Homo sapiens Clathrin interactor 1 (CLINT1) (entries 1 to 240 of 962)

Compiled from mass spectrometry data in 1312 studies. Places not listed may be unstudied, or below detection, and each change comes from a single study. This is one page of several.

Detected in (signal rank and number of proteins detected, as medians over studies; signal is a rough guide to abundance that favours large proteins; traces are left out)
* SK-N-SH cells | no. 260 of 3300 (1 study)
* SK-N-SH cells (Homo sapiens with Japanese encephalitis virus) | no. 250 of 3200 (1 study)
* head and neck squamous cell carcinoma tumor | no. 460 of 9200 (1 study)
* NUGC-4 cells | no. 250 of 2300 (1 study)
* SK-N-SH cells (Homo sapiens with West Nile virus) | no. 300 of 3200 (1 study)
* peripheral blood mononuclear cells | no. 420 of 5900 (5 studies, 58 to 1200)
* ABC-1 cells | no. 310 of 3300 (1 study)
* iPSC-derived retinal pigment epithelium | no. 530 of 7600 (1 study)
* stem cell-derived islets | no. 430 of 4700 (1 study)
* MKN45 cells | no. 330 of 2400 (1 study)
* LS180 cells | no. 720 of 11000 (1 study)
* UT-7 cells | no. 560 of 5900 (1 study)
* articular chondrocytes | no. 630 of 7200 (1 study)
* HFE145 cells | no. 360 of 2400 (1 study)
* metastatic pancreatic ductal adenocarcinoma tumor | no. 620 of 7000 (1 study)
* MCF7 and T47D cells | no. 660 of 7400 (1 study)
* chorionic villus | no. 200 of 680 (1 study)
* platelets | no. 430 of 3100 (7 studies, 300 to 610)
* SW480 and SW620 cells | no. 470 of 3700 (1 study)
* skin-derived mast cells | no. 500 of 4100 (1 study)
* 1321N1 cells | no. 820 of 11000 (1 study)
* HLE-B3 cells | no. 550 of 4600 (1 study)
* BeWo b30 cells | no. 520 of 4000 (1 study)
* monocytes | no. 440 of 2800 (3 studies, 83 to 1900)
* Calu-3 cells | no. 710 of 7400 (2 studies, 620 to 790)
* blood platelets | no. 420 of 2600 (4 studies, 280 to 730)
* Calu-3 cells (Homo sapiens with Severe acute respiratory syndrome coronavirus 2) | no. 710 of 7400 (4 studies, 530 to 1200)
* Huh7 cells (Homo sapiens with SARS coronavirus) | no. 670 of 6500 (1 study)
* nasal epithelium ALI culture | no. 550 of 4300 (1 study)
* giant cell tumor of bone cells | no. 720 of 7000 (1 study)
* ERα-CALUX cells | no. 600 of 4700 (1 study)
* TT cells | no. 780 of 8100 (1 study)
* pericytes (Homo sapiens with Severe acute respiratory syndrome coronavirus 2) | no. 710 of 6500 (1 study)
* SNU-C5 cells (Homo sapiens with Escherichia coli) | no. 840 of 9100 (1 study)
* Flp-In T-REx 293 cells | no. 810 of 8300 (1 study)
* bronchial epithelial cells | no. 610 of 4600 (2 studies, 520 to 700)
* 1BR3-hTERT cells | no. 780 of 7400 (1 study)
* Huh7 cells (Homo sapiens with MERS coronavirus) | no. 750 of 6900 (1 study)
* IGROV1 cells | no. 650 of 5200 (1 study)
* naive B cells | no. 520 of 3300 (2 studies, 49 to 1000)
* induced hepatocytes | no. 700 of 5900 (1 study)
* nasal epithelium ALI culture (Homo sapiens with Severe acute respiratory syndrome coronavirus 2) | no. 600 of 4300 (1 study)
* bronchial epithelial cells (Homo sapiens with Severe acute respiratory syndrome-related coronavirus) | no. 680 of 5400 (1 study)
* epidermis of skin equivalent | no. 570 of 3700 (1 study)
* pericytes (Homo sapiens with Human immunodeficiency virus 1 with Severe acute respiratory syndrome coronavirus 2) | no. 770 of 6500 (1 study)
* MCF7-TR cells | no. 340 of 1300 (1 study)
* SNU-C5 cells | no. 860 of 8000 (1 study)
* pancreatic tumor epithelium | no. 540 of 3200 (1 study)
* OVSAHO cells | no. 680 of 5000 (1 study)
* vertebra bone marrow | no. 720 of 5400 (1 study)
* SK-MEL-2 cells | no. 880 of 8000 (1 study)
* tumor | no. 770 of 6200 (1 study)
* OCI-AML3 cells | no. 650 of 4300 (3 studies, 590 to 1600)
* OCI-AML5 cells | no. 760 of 5900 (1 study)
* EOL-1 cells | no. 760 of 5900 (1 study)
* A431/CCKBR cells | no. 590 of 3500 (1 study)
* colon goblet cells | no. 820 of 6800 (1 study)
* LS1034 cells | no. 900 of 7900 (1 study)
* U1 cells (Homo sapiens with Human immunodeficiency virus 1) | no. 810 of 6400 (1 study)
* EBC-1 cells | no. 720 of 5000 (2 studies, 300 to 1100)
* CaOV3 cells | no. 730 of 5000 (1 study)
* NCM460 cells | no. 380 of 1300 (1 study)
* SIG-M5 cells | no. 790 of 5800 (1 study)
* osteosarcoma cells | no. 880 of 7100 (1 study)
* GAMG cells | no. 870 of 7000 (2 studies, 860 to 880)
* 293T cells (Homo sapiens with Severe acute respiratory syndrome coronavirus 2) | no. 910 of 7600 (1 study)
* SKM-1 cells | no. 810 of 6000 (1 study)
* OCI-AML2 cells | no. 760 of 5200 (2 studies, 690 to 830)
* retinal pigment epithelium | no. 890 of 7100 (1 study)
* SK-N-SH cells (Homo sapiens with Severe acute respiratory syndrome coronavirus 2) | no. 720 of 4600 (1 study)
* pheochromocytoma cells | no. 640 of 3600 (1 study)
* SNU-387 cells | no. 850 of 6300 (2 studies, 750 to 950)
* NT2 cells | no. 840 of 6100 (2 studies, 600 to 1100)
* cultured cancer cells | no. 980 of 8300 (1 study)
* pancreatic neuroendocrine neoplasm | no. 900 of 7000 (1 study)
* HEL92.1.7 cells | no. 820 of 5800 (1 study)
* bronchial epithelial cells (Homo sapiens with Severe acute respiratory syndrome coronavirus 2) | no. 790 of 5400 (1 study)
* MM6 cells | no. 830 of 5900 (1 study)
* ovarian clear cell carcinoma cells | no. 850 of 6100 (1 study)
* SD-1 cells | no. 820 of 5700 (1 study)
* RCC4 cells | no. 860 of 6300 (1 study)
* SCC13 cells | no. 720 of 4400 (1 study)
* CD34+ hematopoietic stem/progenitor cells | no. 910 of 7000 (1 study)
* Merkel cell carcinoma xenograft tumor (Homo sapiens with Mus musculus) | no. 1100 of 11000 (1 study)
* Caco-2 cells (Homo sapiens with Severe acute respiratory syndrome coronavirus 2) | no. 790 of 5100 (4 studies, 700 to 1000)
* H441 cells | no. 960 of 7600 (3 studies, 790 to 1300)
* ACH-3P cells | no. 560 of 2600 (1 study)
* embryoid bodies | no. 970 of 7200 (1 study)
* B cells | no. 610 of 2900 (3 studies, 65 to 1800)
* liver sinusoidal endothelial cells | no. 940 of 6800 (1 study)
* U937 cells | no. 830 of 5400 (6 studies, 610 to 1300)
* NCI-H1568 cells | no. 970 of 7200 (1 study)
* N/TERT-1 keratinocytes | no. 950 of 6900 (1 study)
* KM12C cells | no. 950 of 6800 (1 study)
* NIH:OVCAR-3 cells | no. 820 of 4900 (1 study)
* pelvis | no. 860 of 5400 (1 study)
* SET-2 cells | no. 900 of 5900 (1 study)
* naive pluripotent stem cells | no. 770 of 4300 (1 study)
* T-ALL cells | no. 810 of 4800 (2 studies, 750 to 860)
* Caco-2 cells | no. 820 of 4900 (6 studies, 720 to 2700)
* PC-3 cells | no. 960 of 6600 (8 studies, middle half 700 to 1300)
* QH cells | no. 700 of 3500 (1 study)
* breast cell lines | no. 580 of 2300 (1 study)
* honeycomb cyst airway | no. 700 of 3500 (1 study)
* cholangiocytes | no. 1000 of 7500 (1 study)
* PNT1A cells | no. 870 of 5300 (1 study)
* enteroids | no. 950 of 6300 (1 study)
* NB1 cells | no. 1100 of 8300 (2 studies, 770 to 1400)
* Mono-Mac-6 cells | no. 920 of 6000 (1 study)
* KURAMOCHI cells | no. 850 of 5100 (1 study)
* ML-2 cells | no. 910 of 5800 (1 study)
* PL-21 cells | no. 910 of 5700 (1 study)
* kidney tubular epithelial cells | no. 1200 of 9200 (1 study)
* KMS-34 cells | no. 820 of 4700 (1 study)
* Hs 578T cells | no. 900 of 5600 (2 studies, 510 to 1300)
* PANC-1 and stellate cell co-culture | no. 560 of 2200 (1 study)
* PLB-985 cells | no. 930 of 5900 (1 study)
* monocyte-derived mature dendritic cells (Homo sapiens with Human alphaherpesvirus 2) | no. 750 of 3900 (1 study)
* fibroblasts (Homo sapiens with Human betaherpesvirus 5) | no. 1000 of 6900 (1 study)
* pelvis bone marrow | no. 900 of 5500 (1 study)
* RS4;11 cells | no. 930 of 5800 (1 study)
* astrocytes (Homo sapiens with Human immunodeficiency virus 1 with Severe acute respiratory syndrome coronavirus 2) | no. 910 of 5600 (1 study)
* HPNE cells | no. 860 of 4900 (1 study)
* ES-2 cells | no. 850 of 4800 (1 study)
* skin organoid epidermis | no. 1000 of 7100 (1 study)
* stem cell-derived cerebral organoids | no. 920 of 5600 (1 study)
* Huh7 cells | no. 1000 of 7200 (11 studies, middle half 1000 to 1300)
* pericytes | no. 1000 of 6500 (1 study)
* mature monocyte-derived dendritic cells (Homo sapiens with human herpesvirus 2) | no. 760 of 3800 (1 study)
* osteoblasts | no. 1000 of 7100 (1 study)
* Flp-In 293 cells | no. 1100 of 7700 (1 study)
* ME-1 cells | no. 940 of 5800 (1 study)
* LP-1 cells | no. 1100 of 8100 (1 study)
* OKF6/TERT1 cells | no. 800 of 4100 (1 study)
* LNCaP AI cells | no. 1000 of 6700 (1 study)
* bronchoalveolar lavage fluid (Homo sapiens with Severe acute respiratory syndrome coronavirus 2) | no. 340 of 720 (1 study)
* transplanted colon organoids | no. 860 of 4700 (1 study)
* acute myeloid leukemia cells | no. 840 of 4300 (1 study)
* fibroblasts (Homo sapiens with human cytomegalovirus) | no. 1000 of 6600 (1 study)
* Huh7 cells (Homo sapiens with Severe acute respiratory syndrome coronavirus 2) | no. 980 of 5900 (2 studies, 850 to 1100)
* NLF cells | no. 770 of 3600 (1 study)
* luminal progenitor cells | no. 980 of 5800 (1 study)
* NALM-6 cells | no. 1200 of 8100 (1 study)
* RC-K8 cells | no. 1100 of 7800 (1 study)
* KM12SM cells | no. 1100 of 6700 (1 study)
* HFFF-TERT fibroblasts (Homo sapiens with Human betaherpesvirus 5) | no. 1100 of 7000 (2 studies, 1000 to 1200)
* hepatic stellate cells | no. 1000 of 6400 (1 study)
* A1847 cells | no. 870 of 4400 (1 study)
* astrocytes (Homo sapiens with Severe acute respiratory syndrome coronavirus 2) | no. 980 of 5600 (1 study)
* thrombus | no. 630 of 2300 (1 study)
* SKOV3-IP1 cells | no. 1000 of 6300 (1 study)
* HEK293 Flp-In cells | no. 1200 of 8400 (1 study)
* MM.1S cells | no. 990 of 5600 (8 studies, middle half 920 to 1200)
* kidney cortex | no. 1000 of 6200 (1 study)
* cartilage chondrocytes | no. 740 of 3100 (1 study)
* COR-L24 cells | no. 1200 of 8500 (1 study)
* intermediate monocytes | no. 850 of 4100 (1 study)
* C-28/I2 cells | no. 830 of 3800 (1 study)
* Expi293F cells | no. 780 of 3400 (1 study)
* SK-MEL-147 cells | no. 1200 of 8000 (1 study)
* KG-1 cells | no. 1000 of 6000 (1 study)
* A549-ACE2 cells (Homo sapiens with Severe acute respiratory syndrome-related coronavirus) | no. 1000 of 5700 (1 study)
* BxPC-3 cells | no. 780 of 3300 (3 studies, 770 to 990)
* CD8+ T cells | no. 620 of 2100 (3 studies, 93 to 1700)
* A549-ACE2 cells (Homo sapiens with Severe acute respiratory syndrome coronavirus 2) | no. 1000 of 5700 (3 studies, 650 to 1100)
* colorectal cancer organoids | no. 1100 of 6200 (3 studies, 850 to 2000)
* OVCAR-3 cells | no. 1200 of 7300 (3 studies, 840 to 1200)
* iPSC-derived myoblasts | no. 1000 of 5700 (1 study)
* prostate cancer organoids | no. 1200 of 7100 (1 study)
* HBEC3-KT cells | no. 940 of 4600 (1 study)
* HEK293T cells (Homo sapiens with Severe acute respiratory syndrome coronavirus 2) | no. 1000 of 5200 (1 study)
* TIG-3 cells | no. 1100 of 6700 (1 study)
* gastric cancer cell lines | no. 1200 of 7500 (1 study)
* SW1990 cells | no. 1200 of 7000 (1 study)
* OCI-Ly1 cells | no. 1200 of 7900 (1 study)
* Panc-1 cells | no. 1100 of 5900 (7 studies, 500 to 1800)
* low-density neutrophils | no. 790 of 3200 (1 study)
* SW480 cells | no. 1100 of 6700 (8 studies, middle half 1100 to 1300)
* patient-derived tumoroids | no. 1100 of 6600 (1 study)
* RERF-LC-KJ cells | no. 800 of 3300 (1 study)
* intestine | no. 650 of 2200 (1 study)
* MV4-11 cells | no. 1100 of 6300 (6 studies, 400 to 1700)
* Huh7 xenograft tumor (Homo sapiens with Mus musculus) | no. 930 of 4400 (1 study)
* WM239A cells | no. 1200 of 7200 (1 study)
* A549 cells | no. 1100 of 6200 (30 studies, middle half 900 to 1300)
* A549-hACE2 cells | no. 1200 of 6700 (1 study)
* RPMI-8226 cells | no. 1100 of 6200 (2 studies, 990 to 1200)
* OE33 cells | no. 960 of 4600 (2 studies, 820 to 1100)
* HT-29 cells | no. 1200 of 7100 (6 studies, 740 to 1600)
* U-87 MG cells | no. 1000 of 5200 (4 studies, 11 to 2200)
* iPSC-derived neuronal cells | no. 1200 of 7600 (1 study)
* monocyte-derived mature dendritic cells | no. 890 of 3900 (1 study)
* A549-ACE2 cells | no. 1100 of 5700 (3 studies, 620 to 1100)
* OECM-1 cells | no. 1200 of 6700 (1 study)
* monocyte-derived mature dendritic cells (Homo sapiens with Human alphaherpesvirus 1) | no. 900 of 3900 (1 study)
* SU.86.86 cells | no. 1300 of 7900 (1 study)
* LPS141 cells | no. 1300 of 8200 (1 study)
* ileum | no. 860 of 3500 (1 study)
* SH-SY5Y cells | no. 1200 of 7100 (16 studies, middle half 1000 to 1700)
* K029A cells | no. 1200 of 6600 (1 study)
* HMC3 cells | no. 1300 of 8100 (2 studies, 930 to 1700)
* hESC-derived organoids | no. 1200 of 7200 (1 study)
* A549 cells (Homo sapiens with Severe acute respiratory syndrome coronavirus 2) | no. 930 of 4100 (4 studies, 570 to 1800)
* podocytes | no. 790 of 2900 (1 study)
* vertebra | no. 1100 of 5700 (1 study)
* bone marrow plasma cells | no. 920 of 3900 (1 study)
* A375 cells | no. 1100 of 5800 (15 studies, middle half 1000 to 1300)
* HCT-15 cells | no. 1100 of 5900 (2 studies, 980 to 1300)
* MDA-MB-468 cells | no. 1100 of 5600 (5 studies, 750 to 2800)
* OVCAR-8 cells | no. 1100 of 6000 (3 studies, 960 to 1300)
* Ewing sarcoma cells | no. 1300 of 7300 (1 study)
* BLM cells | no. 1300 of 7700 (1 study)
* A549 cells (Homo sapiens with Simian adenovirus Y25 with Severe acute respiratory syndrome coronavirus 2) | no. 1200 of 6400 (1 study)
* KG-1a cells | no. 1200 of 6000 (1 study)
* germinal vesicle oocytes | no. 1200 of 6000 (1 study)
* skeletal muscle myotubes | no. 860 of 3300 (1 study)
* NBL-S cells | no. 940 of 3900 (1 study)
* A549-hACE2 cells (Homo sapiens with Severe acute respiratory syndrome coronavirus 2) | no. 1200 of 6700 (1 study)
* trophoblast stem cells | no. 1100 of 5200 (2 studies, 540 to 1700)
* HUVEC-CS cells | no. 1200 of 5900 (1 study)
* hTERT RPE-1 cells | no. 1300 of 7100 (3 studies, 820 to 1400)
* kidney tubulointerstitium | no. 1300 of 6800 (1 study)
* 451Lu cells | no. 960 of 4000 (1 study)
* 22Rv1 cells | no. 1100 of 5100 (9 studies, middle half 810 to 1500)
* Jurkat cells | no. 1100 of 5600 (19 studies, middle half 900 to 1300)
* NCI-H292 cells | no. 1200 of 6000 (1 study)
* OPM-2 cells | no. 1400 of 8100 (1 study)
* A-498 cells | no. 1100 of 5300 (2 studies, 880 to 1400)
* endothelial cells | no. 1000 of 4300 (1 study)
* MIA PaCa-2 cells | no. 1100 of 5200 (12 studies, middle half 1000 to 1500)
* synovial fibroblasts | no. 990 of 4100 (2 studies, 660 to 1300)
* urothelial tumor cells | no. 950 of 3700 (1 study)
* HCA2 fibroblasts | no. 690 of 2000 (1 study)
* BT-20 cells | no. 1200 of 6000 (2 studies, 1000 to 1400)
* skull bone marrow | no. 1000 of 4300 (1 study)
* bone marrow mesenchymal stem cells | no. 1200 of 5500 (2 studies, 720 to 1600)
* MRC-5 cells (Homo sapiens with Simian adenovirus Y25 with Severe acute respiratory syndrome coronavirus 2) | no. 1200 of 5900 (1 study)
* PL45 cells | no. 780 of 2500 (1 study)
* AMO-1 cells | no. 980 of 3900 (2 studies, 830 to 1100)
* stratum corneum | no. 940 of 3500 (1 study)